## EEF1E1, Eukaryotic translation elongation factor 1 epsilon-1 in Bos taurus [Q3SZ15]

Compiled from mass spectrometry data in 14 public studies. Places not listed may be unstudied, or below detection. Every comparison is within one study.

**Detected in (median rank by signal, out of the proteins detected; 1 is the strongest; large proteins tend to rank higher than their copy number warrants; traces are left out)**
- granulosa cells  #1100 of 4100 (1 study)
- sperm  #800 of 1700 (3 studies, 780 to 900)
- blastocyst  #1100 of 2300 (1 study)
- endometrial epithelial cells  #980 of 1700 (1 study)
- 4-6 cell embryo  #1100 of 1600 (1 study)
- anterior pituitary  #1700 of 3800 (1 study)
- kidney  #2100 of 5200 (1 study)
- embryo  #1200 of 1700 (1 study)
- rumen epithelium  #1900 of 3000 (1 study)
- myoblasts  #2500 of 4800 (1 study)
- arcuate nucleus  #2600 of 4300 (1 study)

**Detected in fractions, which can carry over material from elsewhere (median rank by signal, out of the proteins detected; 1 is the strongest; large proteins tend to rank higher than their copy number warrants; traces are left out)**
- uterine fluid, extracellular vesicles  #600 of 2100 (1 study)